## coq6 – Ubiquinone biosynthesis monooxygenase COQ6, mitochondrial, Danio rerio

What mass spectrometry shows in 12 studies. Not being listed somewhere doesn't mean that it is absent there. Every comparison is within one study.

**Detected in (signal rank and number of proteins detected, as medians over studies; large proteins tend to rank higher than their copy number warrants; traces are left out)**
  ventricle: rank 530 of 5000 (1 study)
  retina: rank 330 of 1300 (1 study)
  brain: rank 300 of 800 (1 study)
  atrium: rank 820 of 5300 (1 study)
  heart: rank 660 of 1200 (1 study)
  liver: rank 1600 of 5200 (1 study)
  PAC2 cells: rank 2900 of 6400 (1 study)
  embryo: rank 3200 of 5700 (2 studies, 2400 to 4100)
  larval trunk: rank 3300 of 5700 (1 study)
  larva: rank 3400 of 6000 (1 study)
  sperm: rank 3200 of 4700 (1 study)

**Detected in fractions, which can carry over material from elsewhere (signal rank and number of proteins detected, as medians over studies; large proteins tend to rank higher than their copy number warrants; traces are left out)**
  skeletal muscle, mitochondria: rank 240 of 1100 (1 study)

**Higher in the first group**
  zebrafish PAC2 embryonic cell line cultured cells; day 28 (late stationary phase) vs day 4 (early exponential phase): 2x (n=3)
  zebrafish PAC2 embryonic cell line cultured cells; day 18 (early stationary phase) vs day 7 (mid-exponential phase): 1.7x (n=3)